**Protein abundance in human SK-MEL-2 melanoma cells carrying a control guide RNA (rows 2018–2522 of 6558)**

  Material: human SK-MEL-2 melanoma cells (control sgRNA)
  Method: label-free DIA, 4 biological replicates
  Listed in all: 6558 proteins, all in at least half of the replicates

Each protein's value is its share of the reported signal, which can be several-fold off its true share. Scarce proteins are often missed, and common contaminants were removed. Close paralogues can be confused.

rank,symbol,protein,amount (ppm)
2018,COX7C,"Cytochrome c oxidase subunit 7C, mitochondrial",71
2019,WNK1,Serine/threonine-protein kinase WNK1,71
2020,PDXDC1,Pyridoxal-dependent decarboxylase domain-containing protein 1,71
2021,NUP155,Nuclear pore complex protein Nup155,71
2022,MAP2K2,Dual specificity mitogen-activated protein kinase kinase 2,71
2023,UBAP2,Ubiquitin-associated protein 2,71
2024,PRPF3,U4/U6 small nuclear ribonucleoprotein Prp3,71
2025,HTRA2,"Serine protease HTRA2, mitochondrial",71
2026,TMEM126A,Transmembrane protein 126A,71
2027,YTHDF3,YTH domain-containing family protein 3,71
2028,CUL1,Cullin-1,71
2029,SLC25A10,Mitochondrial dicarboxylate carrier,71
2030,ALDH16A1,Aldehyde dehydrogenase family 16 member A1,70
2031,PPP2CA,Serine/threonine-protein phosphatase 2A catalytic subunit alpha isoform,70
2032,RTF1,RNA polymerase-associated protein RTF1 homolog,70
2033,MICOS10,MICOS complex subunit MIC10,70
2034,GALNT2,Polypeptide N-acetylgalactosaminyltransferase 2,70
2035,RAE1,mRNA export factor RAE1,70
2036,SPART,Spartin,70
2037,LEMD2,LEM domain-containing protein 2,70
2038,MRPL49,Large ribosomal subunit protein mL49,70
2039,LPXN,Leupaxin,70
2040,RAD21,Double-strand-break repair protein rad21 homolog,70
2041,HMBS,Porphobilinogen deaminase,70
2042,AKR1B10,Aldo-keto reductase family 1 member B10,70
2043,MTX2,Metaxin-2,70
2044,ITGAV,Integrin alpha-V,70
2045,SERPINB8,Serpin B8,70
2046,NOP53,Ribosome biogenesis protein NOP53,70
2047,MAK16,Protein MAK16 homolog,70
2048,YIF1A,Protein YIF1A,69
2049,NDUFA11,NADH dehydrogenase [ubiquinone] 1 alpha subcomplex subunit 11,69
2050,SNW1,SNW domain-containing protein 1,69
2051,NCAPG,Condensin complex subunit 3,69
2052,DDX24,ATP-dependent RNA helicase DDX24,69
2053,ACACA,Acetyl-CoA carboxylase 1,69
2054,NOL11,Nucleolar protein 11,69
2055,RAP1GDS1,Rap1 GTPase-GDP dissociation stimulator 1,69
2056,PQBP1,Polyglutamine-binding protein 1,69
2057,PIGT,GPI-anchor transamidase component PIGT,69
2058,DDX23,Probable ATP-dependent RNA helicase DDX23,69
2059,AKR1E2,"1,5-anhydro-D-fructose reductase",69
2060,ABHD10,"Palmitoyl-protein thioesterase ABHD10, mitochondrial",69
2061,ARMC9,LisH domain-containing protein ARMC9,69
2062,GEMIN4,Gem-associated protein 4,69
2063,MRPS15,Small ribosomal subunit protein uS15m,69
2064,PIP4K2A,Phosphatidylinositol 5-phosphate 4-kinase type-2 alpha,69
2065,QPCTL,Glutaminyl-peptide cyclotransferase-like protein,69
2066,ASPH,Aspartyl/asparaginyl beta-hydroxylase,69
2067,UBL4A,Ubiquitin-like protein 4A,69
2068,HELLS,Lymphoid-specific helicase,69
2069,MRM3,"rRNA methyltransferase 3, mitochondrial",69
2070,YIF1B,Protein YIF1B,68
2071,WDFY1,WD repeat and FYVE domain-containing protein 1,68
2072,MRPS31,Small ribosomal subunit protein mS31,68
2073,STX3,Syntaxin-3,68
2074,GNPNAT1,Glucosamine 6-phosphate N-acetyltransferase,68
2075,PPP2R1B,Serine/threonine-protein phosphatase 2A 65 kDa regulatory subunit A beta isoform,68
2076,MYO9B,Unconventional myosin-IXb,68
2077,AP3B1,AP-3 complex subunit beta-1,68
2078,ERGIC1,Endoplasmic reticulum-Golgi intermediate compartment protein 1,68
2079,PDXP,Chronophin,68
2080,RAB11A,Ras-related protein Rab-11A,68
2081,TOE1,Target of EGR1 protein 1,68
2082,KPNA4,Importin subunit alpha-3,68
2083,NDUFV2,"NADH dehydrogenase [ubiquinone] flavoprotein 2, mitochondrial",68
2084,ERG28,Ergosterol biosynthetic protein 28 homolog,68
2085,TFB1M,"Dimethyladenosine transferase 1, mitochondrial",68
2086,DHPS,Deoxyhypusine synthase,67
2087,CHLSN,Protein cholesin,67
2088,SWAP70,Switch-associated protein 70,67
2089,SIN3A,Paired amphipathic helix protein Sin3a,67
2090,CHP1,Calcineurin B homologous protein 1,67
2091,STXBP5,Syntaxin-binding protein 5,67
2092,SHTN1,Shootin-1,67
2093,XPOT,Exportin-T,67
2094,DCAF13,DDB1- and CUL4-associated factor 13,67
2095,DDX11L8/DDX12P,Putative ATP-dependent DNA helicase DDX11-like protein 8,67
2096,CKS2,Cyclin-dependent kinases regulatory subunit 2,67
2097,BECN1,Beclin-1,67
2098,PCBD2,Pterin-4-alpha-carbinolamine dehydratase 2,67
2099,CAMK2G/CAMK2D,Calcium/calmodulin-dependent protein kinase type II subunit gamma,67
2100,TBL1XR1,F-box-like/WD repeat-containing protein TBL1XR1,67
2101,SLC35A4,SLC35A4 upstream open reading frame protein,67
2102,BCCIP,BRCA2 and CDKN1A-interacting protein,67
2103,ZNF598,E3 ubiquitin-protein ligase ZNF598,67
2104,LIG1,DNA ligase 1,67
2105,CASP8,Caspase-8,67
2106,METAP2,Methionine aminopeptidase 2,67
2107,ADNP,Activity-dependent neuroprotector homeobox protein,67
2108,ALDH1A1,Aldehyde dehydrogenase 1A1,67
2109,UQCR10,Cytochrome b-c1 complex subunit 9,67
2110,CMSS1,Protein CMSS1,67
2111,RPAP3,RNA polymerase II-associated protein 3,67
2112,ENOPH1,Enolase-phosphatase E1,66
2113,AATF,Protein AATF,66
2114,NIFK,MKI67 FHA domain-interacting nucleolar phosphoprotein,66
2115,RRAGA,Ras-related GTP-binding protein A,66
2116,MRPL1,Large ribosomal subunit protein uL1m,66
2117,RCL1,RNA 3'-terminal phosphate cyclase-like protein,66
2118,TMED5,Transmembrane emp24 domain-containing protein 5,66
2119,TMX4,Thioredoxin-related transmembrane protein 4,66
2120,BAZ1B,Tyrosine-protein kinase BAZ1B,66
2121,PLSCR1,Phospholipid scramblase 1,66
2122,OSGEP,tRNA N6-adenosine threonylcarbamoyltransferase,66
2123,WDR5,WD repeat-containing protein 5,66
2124,QTRT1,Queuine tRNA-ribosyltransferase catalytic subunit 1,66
2125,BAZ2A,Bromodomain adjacent to zinc finger domain protein 2A,66
2126,NUP43,Nucleoporin Nup43,66
2127,STX4,Syntaxin-4,66
2128,CAV1,Caveolin-1,66
2129,LZIC,Protein LZIC,66
2130,DHRS7B,Dehydrogenase/reductase SDR family member 7B,66
2131,UTP3,Something about silencing protein 10,66
2132,VAC14,Protein VAC14 homolog,66
2133,RBMS1,"RNA-binding motif, single-stranded-interacting protein 1",66
2134,PPIL3,Peptidyl-prolyl cis-trans isomerase-like 3,66
2135,DIMT1,Dimethyladenosine transferase,65
2136,MRPS24,Small ribosomal subunit protein uS3m,65
2137,TRIM56,E3 ubiquitin-protein ligase TRIM56,65
2138,CDC123,Translation initiation factor eIF2 assembly protein,65
2139,EPB41L3,Band 4.1-like protein 3,65
2140,PFDN4,Prefoldin subunit 4,65
2141,WDR82,WD repeat-containing protein 82,65
2142,IMP4,U3 small nucleolar ribonucleoprotein protein IMP4,65
2143,MIEN1,Migration and invasion enhancer 1,65
2144,TM9SF2,Transmembrane 9 superfamily member 2,65
2145,EMC4,ER membrane protein complex subunit 4,65
2146,CHD1,Chromodomain-helicase-DNA-binding protein 1,65
2147,CSNK2A2,Casein kinase II subunit alpha',65
2148,PSMF1,Proteasome inhibitor PI31 subunit,65
2149,YRDC,Threonylcarbamoyl-AMP synthase,65
2150,PIN1,Peptidyl-prolyl cis-trans isomerase NIMA-interacting 1,65
2151,DHX16,Pre-mRNA-splicing factor ATP-dependent RNA helicase DHX16,65
2152,ANXA4,Annexin A4,65
2153,SACM1L,Phosphatidylinositol-3-phosphatase SAC1,65
2154,CMAS,N-acylneuraminate cytidylyltransferase,65
2155,PCM1,Pericentriolar material 1 protein,65
2156,AARS2,"Alanine--tRNA ligase, mitochondrial",64
2157,COASY,Bifunctional coenzyme A synthase,64
2158,BABAM1,BRISC and BRCA1-A complex member 1,64
2159,FAF1,FAS-associated factor 1,64
2160,PSMG3,Proteasome assembly chaperone 3,64
2161,NDUFA2,NADH dehydrogenase [ubiquinone] 1 alpha subcomplex subunit 2,64
2162,POLDIP2,Polymerase delta-interacting protein 2,64
2163,LARP4,La-related protein 4,64
2164,POLR2A,DNA-directed RNA polymerase II subunit RPB1,64
2165,PPT1,Palmitoyl-protein thioesterase 1,64
2166,FRK,Tyrosine-protein kinase FRK,64
2167,GALK1,Galactokinase,64
2168,LAMTOR1,Ragulator complex protein LAMTOR1,64
2169,RPS19BP1,Active regulator of SIRT1,64
2170,BICD2,Protein bicaudal D homolog 2,63
2171,AAAS,Aladin,63
2172,ALG1,Chitobiosyldiphosphodolichol beta-mannosyltransferase,63
2173,RAMAC,RNA guanine-N7 methyltransferase activating subunit,63
2174,ACSL1,Long-chain-fatty-acid--CoA ligase 1,63
2175,GTF2F1,General transcription factor IIF subunit 1,63
2176,NARS2,Asparaginyl-tRNA synthetase,63
2177,CTSC,Dipeptidyl peptidase 1,63
2178,CIP2A,Protein CIP2A,63
2179,SUGP2,SURP and G-patch domain-containing protein 2,63
2180,GNL2,Nucleolar GTP-binding protein 2,63
2181,ADO,2-aminoethanethiol dioxygenase,63
2182,NUP88,Nuclear pore complex protein Nup88,63
2183,GLG1,Golgi apparatus protein 1,63
2184,RAP2B,Ras-related protein Rap-2b,63
2185,BDH2,Dehydrogenase/reductase SDR family member 6,63
2186,GATAD2B,Transcriptional repressor p66-beta,63
2187,MID1,E3 ubiquitin-protein ligase Midline-1,63
2188,RTCA,RNA 3'-terminal phosphate cyclase,63
2189,NTMT1,N-terminal Xaa-Pro-Lys N-methyltransferase 1,63
2190,SKIC2,Superkiller complex protein 2,63
2191,STXBP3,Syntaxin-binding protein 3,63
2192,MRPS18A,Large ribosomal subunit protein mL66,62
2193,MOB4,MOB-like protein phocein,62
2194,BROX,BRO1 domain-containing protein BROX,62
2195,ZC3H14,Zinc finger CCCH domain-containing protein 14,62
2196,DERL1,Derlin-1,62
2197,PYM1,Partner of Y14 and mago,62
2198,RRP15,RRP15-like protein,62
2199,NDUFB1,NADH dehydrogenase [ubiquinone] 1 beta subcomplex subunit 1,62
2200,CHTOP,Chromatin target of PRMT1 protein,62
2201,YIPF3,Protein YIPF3,62
2202,INTS11,Integrator complex subunit 11,62
2203,LUC7L,Putative RNA-binding protein Luc7-like 1,62
2204,PPFIBP1,Liprin-beta-1,62
2205,PPP2R5C/PPP2R5D,Serine/threonine-protein phosphatase 2A 56 kDa regulatory subunit gamma isoform,62
2206,HNRNPLL,Heterogeneous nuclear ribonucleoprotein L-like,62
2207,IDE,Insulin-degrading enzyme,62
2208,NUDT1,Oxidized purine nucleoside triphosphate hydrolase,62
2209,TP53RK,EKC/KEOPS complex subunit TP53RK,62
2210,LRRC40,Leucine-rich repeat-containing protein 40,62
2211,BAG2,BAG family molecular chaperone regulator 2,62
2212,UNC45A,Protein unc-45 homolog A,62
2213,RDH14,Retinol dehydrogenase 14,61
2214,HAUS3,HAUS augmin-like complex subunit 3,61
2215,SYAP1,Synapse-associated protein 1,61
2216,IGBP1,Immunoglobulin-binding protein 1,61
2217,DDX52,Probable ATP-dependent RNA helicase DDX52,61
2218,CCDC86,Coiled-coil domain-containing protein 86,61
2219,CTH,Cystathionine gamma-lyase,61
2220,ADD1,Alpha-adducin,61
2221,KRI1,Protein KRI1 homolog,61
2222,UBE3A,Ubiquitin-protein ligase E3A,61
2223,GNG12,Guanine nucleotide-binding protein G(I)/G(S)/G(O) subunit gamma-12,61
2224,STRN4,Striatin-4,61
2225,PMVK,Phosphomevalonate kinase,61
2226,USP9X,Ubiquitin carboxyl-terminal hydrolase 9X,61
2227,NUP54,Nucleoporin p54,61
2228,GSK3B,Glycogen synthase kinase-3 beta,61
2229,PLRG1,Pleiotropic regulator 1,61
2230,RIN1,Ras and Rab interactor 1,61
2231,ITGB5,Integrin beta-5,61
2232,MRPL39,Large ribosomal subunit protein mL39,61
2233,SART1,U4/U6.U5 tri-snRNP-associated protein 1,61
2234,NUP107,Nuclear pore complex protein Nup107,61
2235,ANKRD30A,Ankyrin repeat domain-containing protein 30A,61
2236,RAB8B,Ras-related protein Rab-8B,61
2237,THOC2,THO complex subunit 2,61
2238,CBR3,Carbonyl reductase [NADPH] 3,61
2239,IPO11,Importin-11,61
2240,MRPL11,Large ribosomal subunit protein uL11m,60
2241,LMCD1,LIM and cysteine-rich domains protein 1,60
2242,CPSF3,Cleavage and polyadenylation specificity factor subunit 3,60
2243,MRPL44,Large ribosomal subunit protein mL44,60
2244,SCRIB,Protein scribble homolog,60
2245,THYN1,Thymocyte nuclear protein 1,60
2246,FRG1,Protein FRG1,60
2247,NUP50,Nuclear pore complex protein Nup50,60
2248,ZFYVE19,Abscission/NoCut checkpoint regulator,60
2249,PHC2,Polyhomeotic-like protein 2,60
2250,STAMBP,STAM-binding protein,60
2251,MIX23,Protein MIX23,60
2252,NDUFA6,NADH dehydrogenase [ubiquinone] 1 alpha subcomplex subunit 6,60
2253,FOXRED1,FAD-dependent oxidoreductase domain-containing protein 1,60
2254,GTF2F2,General transcription factor IIF subunit 2,60
2255,ABCB7,"Iron-sulfur clusters transporter ABCB7, mitochondrial",60
2256,LARP4B,La-related protein 4B,60
2257,ISCA2,"Iron-sulfur cluster assembly 2 homolog, mitochondrial",60
2258,NUP188,Nucleoporin NUP188,60
2259,MRPS14,Small ribosomal subunit protein uS14m,60
2260,CMTR1,Cap-specific mRNA (nucleoside-2'-O-)-methyltransferase 1,60
2261,FDX1,"Adrenodoxin, mitochondrial",60
2262,WDR87,WD repeat-containing protein 87,60
2263,NT5C,"5'(3')-deoxyribonucleotidase, cytosolic type",60
2264,CDS2,Phosphatidate cytidylyltransferase 2,60
2265,SPAG7,Sperm-associated antigen 7,60
2266,MORC3,MORC family CW-type zinc finger protein 3,60
2267,MFAP1,Microfibrillar-associated protein 1,60
2268,CTNND1,Catenin delta-1,60
2269,DNTTIP2,Deoxynucleotidyltransferase terminal-interacting protein 2,60
2270,DPH5,Diphthine methyl ester synthase,60
2271,EIF2B3,Translation initiation factor eIF2B subunit gamma,60
2272,CTNNA1,Catenin alpha-1,60
2273,VPS4B,Vacuolar protein sorting-associated protein 4B,60
2274,SEPHS1,"Selenide, water dikinase 1",59
2275,USP24,Ubiquitin carboxyl-terminal hydrolase 24,59
2276,ATP11C,Phospholipid-transporting ATPase IG,59
2277,LARS2,"Leucine--tRNA ligase, mitochondrial",59
2278,CRKL,Crk-like protein,59
2279,NOC4L,Nucleolar complex protein 4 homolog,59
2280,ATP6V1D,V-type proton ATPase subunit D,59
2281,SERPINB1,Leukocyte elastase inhibitor,59
2282,AFDN,Afadin,59
2283,DDX3Y,ATP-dependent RNA helicase DDX3Y,59
2284,WASHC5,WASH complex subunit 5,59
2285,CHCHD1,Small ribosomal subunit protein mS37,59
2286,DHX36,ATP-dependent DNA/RNA helicase DHX36,59
2287,GNA11,Guanine nucleotide-binding protein subunit alpha-11,59
2288,PITPNA,Phosphatidylinositol transfer protein alpha isoform,59
2289,PSEN1,Presenilin-1,59
2290,UBA5,Ubiquitin-like modifier-activating enzyme 5,59
2291,FTH1,Ferritin heavy chain,59
2292,STK25,Serine/threonine-protein kinase 25,59
2293,RGS10,Regulator of G-protein signaling 10,59
2294,EPN1,Epsin-1,59
2295,RAB38,Ras-related protein Rab-38,59
2296,NOP14,Nucleolar protein 14,59
2297,GNB4,Guanine nucleotide-binding protein subunit beta-4,59
2298,DERA,Deoxyribose-phosphate aldolase,59
2299,GALM,Galactose mutarotase,58
2300,ZC3H18,Zinc finger CCCH domain-containing protein 18,58
2301,NXF1,Nuclear RNA export factor 1,58
2302,DBR1,Lariat debranching enzyme,58
2303,PELP1,"Proline-, glutamic acid- and leucine-rich protein 1",58
2304,CCDC51,Mitochondrial potassium channel,58
2305,FAHD1,"Oxaloacetate tautomerase FAHD1, mitochondrial",58
2306,MYO1E,Unconventional myosin-Ie,58
2307,CCDC6,Coiled-coil domain-containing protein 6,58
2308,IPO9,Importin-9,58
2309,RAB9A,Ras-related protein Rab-9A,58
2310,EXOSC5,Exosome complex component RRP46,58
2311,NCEH1,Neutral cholesterol ester hydrolase 1,58
2312,STK4,Serine/threonine-protein kinase 4,58
2313,ZNF638,Zinc finger protein 638,58
2314,RBM34,RNA-binding protein 34,58
2315,RNASET2,Ribonuclease T2,58
2316,FAM114A2,Protein FAM114A2,58
2317,SFT2D2,Vesicle transport protein SFT2B,58
2318,GET4,Golgi to ER traffic protein 4 homolog,58
2319,SMARCA2/SMARCA4,SWI/SNF-related matrix-associated actin-dependent regulator of chromatin subfamily A member 2,58
2320,LPP,Lipoma-preferred partner,58
2321,DDX20,Probable ATP-dependent RNA helicase DDX20,58
2322,PLGRKT,Plasminogen receptor (KT),58
2323,HNRNPH2,Heterogeneous nuclear ribonucleoprotein H2,58
2324,PDS5A,Sister chromatid cohesion protein PDS5 homolog A,58
2325,PPP6C,Serine/threonine-protein phosphatase 6 catalytic subunit,58
2326,YTHDC2,3'-5' RNA helicase YTHDC2,58
2327,RMDN1,Regulator of microtubule dynamics protein 1,58
2328,GID8,Glucose-induced degradation protein 8 homolog,58
2329,MRPL18,Large ribosomal subunit protein uL18m,58
2330,CLIP1,CAP-Gly domain-containing linker protein 1,58
2331,HACD2,Very-long-chain (3R)-3-hydroxyacyl-CoA dehydratase 2,57
2332,FLII,Protein flightless-1 homolog,57
2333,HOMER3,Homer protein homolog 3,57
2334,VAMP7,Vesicle-associated membrane protein 7,57
2335,SLAIN2,SLAIN motif-containing protein 2,57
2336,MAGT1,Dolichyl-diphosphooligosaccharide--protein glycosyltransferase subunit MAGT1,57
2337,GSTT2/GSTT2B,Glutathione S-transferase theta-2,57
2338,PICALM,Phosphatidylinositol-binding clathrin assembly protein,57
2339,OCIAD2,OCIA domain-containing protein 2,57
2340,PPCS,Phosphopantothenate--cysteine ligase,57
2341,PTPN23,Tyrosine-protein phosphatase non-receptor type 23,57
2342,GPHN,Gephyrin,57
2343,MRPL54,Large ribosomal subunit protein mL54,57
2344,ZNF326,DBIRD complex subunit ZNF326,57
2345,TBL2,Transducin beta-like protein 2,57
2346,ZFR,Zinc finger RNA-binding protein,57
2347,KLC2,Kinesin light chain 2,57
2348,NEK9,Serine/threonine-protein kinase Nek9,57
2349,WARS2,"Tryptophan--tRNA ligase, mitochondrial",57
2350,IMP3,U3 small nucleolar ribonucleoprotein protein IMP3,57
2351,FDXR,"NADPH:adrenodoxin oxidoreductase, mitochondrial",57
2352,GALK2,N-acetylgalactosamine kinase,57
2353,PPP6R1,Serine/threonine-protein phosphatase 6 regulatory subunit 1,57
2354,NRDC,Nardilysin,57
2355,WASL,Actin nucleation-promoting factor WASL,57
2356,AACS,Acetoacetyl-CoA synthetase,57
2357,CHERP,Calcium homeostasis endoplasmic reticulum protein,57
2358,ESF1,ESF1 homolog,57
2359,AP2A2,AP-2 complex subunit alpha-2,57
2360,TMED1,Transmembrane emp24 domain-containing protein 1,57
2361,DVL2,Segment polarity protein dishevelled homolog DVL-2,57
2362,TUSC3,Dolichyl-diphosphooligosaccharide--protein glycosyltransferase subunit TUSC3,57
2363,MRPL40,Large ribosomal subunit protein mL40,57
2364,EMC8,ER membrane protein complex subunit 8,57
2365,GAMT,Guanidinoacetate N-methyltransferase,57
2366,PITRM1,"Presequence protease, mitochondrial",56
2367,TXNRD2,"Thioredoxin reductase 2, mitochondrial",56
2368,NQO2,Ribosyldihydronicotinamide dehydrogenase [quinone],56
2369,LPCAT2,Lysophosphatidylcholine acyltransferase 2,56
2370,DNAJC2,DnaJ homolog subfamily C member 2,56
2371,SYMPK,Symplekin,56
2372,ABRAXAS2,BRISC complex subunit Abraxas 2,56
2373,ERLIN2,Erlin-2,56
2374,NNMT,Nicotinamide N-methyltransferase,56
2375,ATP2B4,Plasma membrane calcium-transporting ATPase 4,56
2376,PI4K2A,Phosphatidylinositol 4-kinase type 2-alpha,56
2377,PFN3,Profilin-3,56
2378,COX7A2L,"Cytochrome c oxidase subunit 7A2-like, mitochondrial",56
2379,CAMK2D,Calcium/calmodulin-dependent protein kinase type II subunit delta,56
2380,NPTN,Neuroplastin,56
2381,KIAA1143,Uncharacterized protein KIAA1143,56
2382,TMOD3,Tropomodulin-3,56
2383,EPHX1,Epoxide hydrolase 1,56
2384,LRRFIP1,Leucine-rich repeat flightless-interacting protein 1,56
2385,DST,Dystonin,56
2386,GPRC5A,Retinoic acid-induced protein 3,56
2387,FAR1,Fatty acyl-CoA reductase 1,56
2388,MTA1/MTA3,Metastasis-associated protein MTA1,56
2389,PML,Protein PML,56
2390,NFS1,Cysteine desulfurase,56
2391,FAM120A,Constitutive coactivator of PPAR-gamma-like protein 1,56
2392,UFM1,Ubiquitin-fold modifier 1,56
2393,ATP5MK,"ATP synthase F(0) complex subunit k, mitochondrial",56
2394,ELOVL5,Very long chain fatty acid elongase 5,56
2395,LMO7,LIM domain only protein 7,56
2396,SNX17,Sorting nexin-17,56
2397,SPOUT1,28S rRNA (uridine-N(3))-methyltransferase,56
2398,MTCH1,Mitochondrial carrier homolog 1,56
2399,EXOSC3,Exosome complex component RRP40,56
2400,NVL,Nuclear valosin-containing protein-like,56
2401,ACBD3,Golgi resident protein GCP60,56
2402,RNF20,E3 ubiquitin-protein ligase BRE1A,56
2403,CCS,Copper chaperone for superoxide dismutase,55
2404,SPARC,SPARC,55
2405,C1orf122,Uncharacterized protein C1orf122,55
2406,MAX,Protein max,55
2407,DYNLT3,Dynein light chain Tctex-type 3,55
2408,GLB1,Beta-galactosidase,55
2409,NDUFB7,NADH dehydrogenase [ubiquinone] 1 beta subcomplex subunit 7,55
2410,ATP6V1F,V-type proton ATPase subunit F,55
2411,CWC27,Spliceosome-associated protein CWC27 homolog,55
2412,RNF114,E3 ubiquitin-protein ligase RNF114,55
2413,GBF1,Golgi-specific brefeldin A-resistance guanine nucleotide exchange factor 1,55
2414,HDAC1,Histone deacetylase 1,55
2415,NLE1,Notchless protein homolog 1,55
2416,CHMP7,Charged multivesicular body protein 7,55
2417,AP1G1,AP-1 complex subunit gamma-1,55
2418,MRPL34,Large ribosomal subunit protein bL34m,55
2419,POLR1E,DNA-directed RNA polymerase I subunit RPA49,55
2420,MRPL13,Large ribosomal subunit protein uL13m,55
2421,ARMC6,Armadillo repeat-containing protein 6,55
2422,DDX10,Probable ATP-dependent RNA helicase DDX10,55
2423,LAMTOR2,Ragulator complex protein LAMTOR2,55
2424,SPRY4,Protein sprouty homolog 4,55
2425,VAMP3,Vesicle-associated membrane protein 3,55
2426,KPNA3,Importin subunit alpha-4,55
2427,NHLRC2,NHL repeat-containing protein 2,55
2428,SMNDC1,Survival of motor neuron-related-splicing factor 30,55
2429,TERF2IP,Telomeric repeat-binding factor 2-interacting protein 1,55
2430,FAM50A,Protein FAM50A,55
2431,TMA16,Translation machinery-associated protein 16,54
2432,SYT11,Synaptotagmin-11,54
2433,SPG21,Maspardin,54
2434,ACSS3,"Acyl-CoA synthetase short-chain family member 3, mitochondrial",54
2435,RETSAT,"All-trans-retinol 13,14-reductase",54
2436,SLC4A1AP,Kanadaptin,54
2437,HMGN2,Non-histone chromosomal protein HMG-17,54
2438,PSMB8,Proteasome subunit beta type-8,54
2439,NCOA6,Nuclear receptor coactivator 6,54
2440,PTCD3,Small ribosomal subunit protein mS39,54
2441,PSME3IP1,PSME3-interacting protein,54
2442,NAGK,N-acetyl-D-glucosamine kinase,54
2443,ARMC10,Armadillo repeat-containing protein 10,54
2444,WAC,WW domain-containing adapter protein with coiled-coil,54
2445,EXOC7,Exocyst complex component 7,54
2446,OSTF1,Osteoclast-stimulating factor 1,54
2447,BMS1,Ribosome biogenesis protein BMS1 homolog,54
2448,PTPN11,Tyrosine-protein phosphatase non-receptor type 11,54
2449,METTL1,tRNA (guanine-N(7)-)-methyltransferase,54
2450,CYB5R1,NADH-cytochrome b5 reductase 1,54
2451,SNTB2,Beta-2-syntrophin,54
2452,LSM3,U6 snRNA-associated Sm-like protein LSm3,54
2453,NT5DC2,5'-nucleotidase domain-containing protein 2,54
2454,KYNU,Kynureninase,54
2455,EXOSC1,Exosome complex component CSL4,54
2456,NOB1,RNA-binding protein NOB1,54
2457,EXOSC7,Exosome complex component RRP42,54
2458,CHID1,Chitinase domain-containing protein 1,54
2459,RBBP5,Retinoblastoma-binding protein 5,54
2460,CYP27A1,"Sterol 26-hydroxylase, mitochondrial",54
2461,TAF6,Transcription initiation factor TFIID subunit 6,54
2462,DRG2,Developmentally-regulated GTP-binding protein 2,54
2463,CKAP4,Cytoskeleton-associated protein 4,54
2464,BCAS2,Pre-mRNA-splicing factor SPF27,53
2465,THUMPD1,THUMP domain-containing protein 1,53
2466,LRRC57,Leucine-rich repeat-containing protein 57,53
2467,RBM10,RNA-binding protein 10,53
2468,HMMR,Hyaluronan mediated motility receptor,53
2469,ARFGAP2,ADP-ribosylation factor GTPase-activating protein 2,53
2470,FASTKD2,"FAST kinase domain-containing protein 2, mitochondrial",53
2471,PRPSAP2/PRPSAP1,Phosphoribosyl pyrophosphate synthase-associated protein 2,53
2472,MTX1,Metaxin-1,53
2473,RELA,Transcription factor p65,53
2474,MMAB,Corrinoid adenosyltransferase MMAB,53
2475,NDUFA5,NADH dehydrogenase [ubiquinone] 1 alpha subcomplex subunit 5,53
2476,MINDY3,Ubiquitin carboxyl-terminal hydrolase MINDY-3,53
2477,PRPF38A,Pre-mRNA-splicing factor 38A,53
2478,TMEM214,Transmembrane protein 214,53
2479,SNX27,Sorting nexin-27,53
2480,PNO1,RNA-binding protein PNO1,53
2481,ATG5,Autophagy protein 5,53
2482,LYSMD2,LysM and putative peptidoglycan-binding domain-containing protein 2,53
2483,DDX41,Probable ATP-dependent RNA helicase DDX41,53
2484,PRMT3,Protein arginine N-methyltransferase 3,53
2485,AKAP12,A-kinase anchor protein 12,53
2486,TOP2B,DNA topoisomerase 2-beta,53
2487,SEPTIN8,Septin-8,53
2488,OTUD6B,Deubiquitinase OTUD6B,53
2489,SHCBP1,SHC SH2 domain-binding protein 1,53
2490,HSPA4L,Heat shock 70 kDa protein 4L,52
2491,PRKAA1,5'-AMP-activated protein kinase catalytic subunit alpha-1,52
2492,UTP4,U3 small nucleolar RNA-associated protein 4 homolog,52
2493,USE1,Vesicle transport protein USE1,52
2494,TRIQK,Triple QxxK/R motif-containing protein,52
2495,TRAPPC11,Trafficking protein particle complex subunit 11,52
2496,LSR,Lipolysis-stimulated lipoprotein receptor,52
2497,SHMT1,"Serine hydroxymethyltransferase, cytosolic",52
2498,HPF1,Histone PARylation factor 1,52
2499,VCPIP1,Deubiquitinating protein VCPIP1,52
2500,SNF8,Vacuolar-sorting protein SNF8,52
2501,SOAT1,Sterol O-acyltransferase 1,52
2502,COLGALT2,Procollagen galactosyltransferase 2,52
2503,RBBP9,Serine hydrolase RBBP9,52
2504,USP11,Ubiquitin carboxyl-terminal hydrolase 11,52
2505,SLTM,SAFB-like transcription modulator,52
2506,SNX12,Sorting nexin-12,52
2507,NKRF,NF-kappa-B-repressing factor,52
2508,RBMY1B,"RNA-binding motif protein, Y chromosome, family 1 member B",52
2509,CHMP2B,Charged multivesicular body protein 2b,52
2510,BAG3,BAG family molecular chaperone regulator 3,52
2511,CYLD,Ubiquitin carboxyl-terminal hydrolase CYLD,52
2512,NUP62,Nuclear pore glycoprotein p62,52
2513,WASF2,Actin-binding protein WASF2,52
2514,MBD3,Methyl-CpG-binding domain protein 3,52
2515,RNASEH2A,Ribonuclease H2 subunit A,52
2516,PRNP,Major prion protein,52
2517,FLOT2,Flotillin-2,52
2518,SRPK2,SRSF protein kinase 2,52
2519,PNPO,Pyridoxine-5'-phosphate oxidase,52
2520,CTNNBL1,Beta-catenin-like protein 1,51
2521,OXA1L,Mitochondrial inner membrane protein OXA1L,51
2522,RPS6KA5,Ribosomal protein S6 kinase alpha-5,51